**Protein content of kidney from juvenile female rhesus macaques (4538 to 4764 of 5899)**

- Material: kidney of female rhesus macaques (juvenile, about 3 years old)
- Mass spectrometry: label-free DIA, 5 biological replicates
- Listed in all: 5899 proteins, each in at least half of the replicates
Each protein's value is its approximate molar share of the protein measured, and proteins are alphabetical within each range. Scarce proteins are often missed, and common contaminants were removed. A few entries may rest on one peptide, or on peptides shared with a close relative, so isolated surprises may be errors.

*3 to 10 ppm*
A0A0H4LVG0 (Immunglobulin light chain variable region); A0A1D5Q1G9; A0A1D5Q460; A0A1D5Q4R2; A0A1D5Q6T3; A0A1D5Q847; A0A1D5QCH9; A0A1D5QDY6; A0A1D5QF89; A0A1D5QFG2; A0A1D5QGS0; A0A1D5QGY9; A0A1D5QK27; A0A1D5QLH9; A0A1D5QMW0; A0A1D5QP03; A0A1D5QUB5; A0A1D5QUH2; A0A1D5QUL6; A0A1D5QV72; A0A1D5QVV4; A0A1D5QWW6; A0A1D5QX22; A0A1D5QX86; A0A1D5QZ39; A0A1D5QZX6; A0A1D5R143; A0A1D5R1Q6.
A0A1D5R5Z9; A0A1D5RAY5; A0A1D5RE25; A0A1D5RG25; A0A1D5RHL0; A0A1D5RJ26; ANKDD1A (Ankyrin repeat and death domain containing 1A); ANKMY2 (Ankyrin repeat and MYND domain-containing protein 2); ARFGAP1 (ADP-ribosylation factor GTPase-activating protein 1); ARSA (Arylsulfatase A); ATL2 (Atlastin GTPase 2); ATP11C (Phospholipid-transporting ATPase); ATP23 (Mitochondrial inner membrane protease ATP23); ATXN2 (Ataxin-2); AZU1 (Azurocidin); BRCC3 (Lys-63-specific deubiquitinase); C1H1orf198 (Chromosome 1 C1orf198 homolog); C1QB (Complement C1q B chain); C1R (Complement C1r subcomponent); C8A (Complement C8 alpha chain); CAPN5 (Calpain-5); CBFB (Core-binding factor subunit beta); CCDC124 (Coiled-coil domain containing 124); CD200 (OX-2 membrane glycoprotein); CDC123 (Translation initiation factor eIF2 assembly protein); CDC42BPG (Serine/threonine-protein kinase MRCK gamma); CDC73 (Parafibromin); CDCP1 (CUB domain containing protein 1).
CEND1 (Cell cycle exit and neuronal differentiation protein 1); CERT1 (Ceramide transfer protein); CLSTN1 (Beta-catenin-interacting protein 1); CMPK2 (UMP-CMP kinase 2, mitochondrial); COL6A6 (Collagen type VI alpha 6 chain); CRACDL (CRACD like); CRMP1 (Dihydropyrimidinase-related protein 1); CSK (Tyrosine-protein kinase); CUL4A (Cullin-4A); CUX1 (Protein CASP); DDHD2 (DDHD domain containing 2); DDX18 (ATP-dependent RNA helicase); DGLUCY (D-glutamate cyclase, mitochondrial); DHX29 (ATP-dependent RNA helicase DHX29); DNAJB4 (DnaJ heat shock protein family (Hsp40) member B4); DNAJC30 (DnaJ homolog subfamily C member 30, mitochondrial); DPH2 (2-(3-amino-3-carboxypropyl)histidine synthase subunit 2); EGF (Pro-epidermal growth factor); EGK_00666 (Receptor-type tyrosine-protein phosphatase F); EGK_01337 (Integrator complex subunit 3); EGK_02423 (Lipopolysaccharide-binding protein); EGK_03623 (Bax inhibitor 1); EGK_05436 (Exocyst complex component); EGK_05961 (Cathepsin F); EGK_05989 (Dr1-associated corepressor); EGK_06282 (Nucleoporin Nup160); EGK_07135 (Ectonucleoside triphosphate diphosphohydrolase 8); EGK_07544 (Reversion-inducing cysteine-rich protein with Kazal motifs).
EGK_07988 (WD repeat-containing protein 81); EGK_08374 (Transcription elongation factor, mitochondrial); EGK_09066 (N-sulfoglucosamine sulfohydrolase); EGK_10803 (Rho GTPase-activating protein 35); EGK_12318 (Lipase maturation factor); EGK_14957 (Adenosine 3'-phospho 5'-phosphosulfate transporter 1); EGK_18289 (Protein farnesyltransferase subunit beta); EGK_19156 (Ribonucleases P/MRP protein subunit POP1); EGK_19207 (NudC domain-containing protein 1); EIF2AK2 (Interferon-induced, double-stranded RNA-activated protein kinase); EMC8 (ER membrane protein complex subunit 8); EML3 (Echinoderm microtubule-associated protein-like 3); ERLEC1 (Endoplasmic reticulum lectin); EXOC6 (Exocyst complex component); EXOSC10 (Exosome complex component 10); EXOSC2 (Exosome complex component RRP4); EXPH5 (Exophilin 5); F6TAX3; F6W6K7; F6ZZM5; F7C5L8; F7EBS1; F7ESS2; F7G890; F7G8C2 (Glycerol-3-phosphate dehydrogenase [NAD(+)]); F7GGT6; F7GK25; F7HG72.
F7HHI6; F7HJH1 (Ras-interacting protein 1); F7HM20; F7HPR8; FASTKD2 (FAST kinase domains 2); FBXO3 (F-box only protein 3); FCGR2B (Low affinity immunoglobulin gamma Fc region receptor III-A); FMO2 (Flavin-containing monooxygenase); FMOD (Fibromodulin); G7MNX2; GOLIM4 (Golgi integral membrane protein 4); GPAM (Glycerol-3-phosphate acyltransferase 1, mitochondrial); GRB10 (Growth factor receptor bound protein 10); GTF2F2 (General transcription factor IIF subunit 2); H9H523 (Ig-like domain-containing protein); HEXD (Hexosaminidase D); HEXIM1 (HEXIM P-TEFb complex subunit 1); HSPB6 (Heat shock protein beta-6); HYPK (Huntingtin interacting protein K); IFI44 (Interferon-induced protein 44); IGFBP6 (Insulin-like growth factor-binding protein 6); L1CAM (Neural cell adhesion molecule L1); LAMTOR5 (Ragulator complex protein LAMTOR5); LEMD3 (Inner nuclear membrane protein Man1); LIG4 (DNA ligase); LMOD1 (Leiomodin-1); LMTK2 (Serine/threonine-protein kinase LMTK2); LOC714689 (Nuclear factor NF-kappa-B p100 subunit).
LRRC8D (Volume-regulated anion channel subunit LRRC8D); Mamu-DPA1 (MHC class II antigen); MICU2 (Mitochondrial calcium uptake 2); MMRN2 (Multimerin-2); MON1A (Vacuolar fusion protein MON1 homolog); MRPL30 (Large ribosomal subunit protein uL30m); MRPS21 (28S ribosomal protein S21, mitochondrial); MTHFR (Methylenetetrahydrofolate reductase); MTPAP (Mitochondrial poly(A) polymerase); MYO5A (Unconventional myosin-Va); MZB1 (Plasma cell-induced resident endoplasmic reticulum protein); MZT1 (Mitotic-spindle organizing protein 1); MZT2B (Mitotic spindle organizing protein 2B); NCAPD2 (Condensin complex subunit 1); NCK2 (Cytoplasmic protein); NDUFAF8 (NADH:ubiquinone oxidoreductase complex assembly factor 8); NMD3 (60S ribosomal export protein NMD3); NOL3 (Nucleolar protein 3); NTAN1 (N-terminal asparagine amidase); NUP153 (Nuclear pore complex protein Nup153); NUP155 (Nuclear pore complex protein Nup155); OSBPL9 (Oxysterol-binding protein); OXR1 (Oxidation resistance protein 1); PHLDB2 (Pleckstrin homology like domain family B member 2); PIR (Pirin); PITPNM1 (Membrane-associated phosphatidylinositol transfer protein 1 isoform a); PNKP (Bifunctional polynucleotide phosphatase/kinase); POGLUT1 (Protein O-glucosyltransferase 1).
POSTN (Periostin); PPFIBP2 (PPFIA binding protein 2); PPHLN1 (Periphilin 1); PPT2 (Lysosomal thioesterase PPT2); PRKCI (Protein kinase C); PRODH (Proline dehydrogenase); PRPF4 (U4/U6 small nuclear ribonucleoprotein Prp4); PTPN12 (Tyrosine-protein phosphatase non-receptor type 12); PTPRC (Receptor-type tyrosine-protein phosphatase C); PTPRD (Receptor-type tyrosine-protein phosphatase delta); QTRT2 (Queuine tRNA-ribosyltransferase accessory subunit 2); R3HCC1 (R3H domain and coiled-coil containing 1); RAB12 (Ras-related protein Rab-12); RABGGTB (Geranylgeranyl transferase type II subunit beta); RAP2A (Ras-related protein Rap-2); RBM15 (RNA-binding protein 15); RBM26 (RNA-binding protein 26); RICTOR (RPTOR independent companion of MTOR complex 2); RRP9 (U3 small nucleolar RNA-interacting protein 2); SDCBP (Syndecan binding protein); SEMA4B (Semaphorin-4B); SGK2 (non-specific serine/threonine protein kinase); SLC1A5 (Amino acid transporter); SLC25A35 (Solute carrier family 25 member 35); SLC25A51 (Mitochondrial carrier triple repeat protein 1); SLC43A1 (Solute carrier family 43 member 1); SLC5A6 (Sodium-dependent multivitamin transporter); SLTM (SAFB-like transcription modulator).
SMAD4 (Mothers against decapentaplegic homolog); SMNDC1 (Survival of motor neuron-related-splicing factor 30); SNAP29 (Synaptosomal-associated protein 29); SOAT1 (O-acyltransferase); STAG2 (Cohesin subunit SA); STK39 (non-specific serine/threonine protein kinase); SUGP2 (SURP and G-patch domain containing 2); SYMPK (Symplekin); TATDN1 (Deoxyribonuclease TATDN1); TCOF1 (Treacle ribosome biosis factor 1); TMTC3 (Protein O-mannosyl-transferase TMTC3); TNFSF15 (Tumor necrosis factor ligand superfamily member 15); TOR1A (Torsin); TPCN1 (Voltage-dependent calcium channel protein TPC1); TRAPPC9 (Trafficking protein particle complex subunit 9); TSSC4 (U5 small nuclear ribonucleoprotein TSSC4); UBAC1 (UBA domain containing 1); ULK3 (Serine/threonine-protein kinase ULK3); VEGFA (Vascular permeability factor); VPS37C (VPS37C subunit of ESCRT-I); WDR45 (WD repeat domain phosphoinositide-interacting protein 4); WIPF2 (WAS/WASL-interacting protein family member 2); WWOX (WW domain-containing oxidoreductase); WWTR1 (WW domain containing transcription regulator 1); ZC3H15 (Zinc finger CCCH domain-containing protein 15); ZC3H7A (Zinc finger CCCH-type containing 7A); ZC3HAV1 (Zinc finger CCCH-type antiviral protein 1 isoform 1); ZDHHC5 (Palmitoyltransferase).
ZFYVE21 (Zinc finger FYVE-type containing 21); ZSCAN18 (Zinc finger and SCAN domain containing 18); ZW10 (Centromere/kinetochore protein zw10 homolog).